# TG O-16:0_16:0_22:5

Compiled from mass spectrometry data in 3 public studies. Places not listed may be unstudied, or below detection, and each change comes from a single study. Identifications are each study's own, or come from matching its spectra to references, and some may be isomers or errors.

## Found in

  HEK293 cells (Homo sapiens); 1 study
  bone (Homo sapiens); 1 study
  testis (Mus musculus); 1 study

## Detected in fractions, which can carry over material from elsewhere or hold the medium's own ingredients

  heart, mitochondria (Mus musculus); 1 study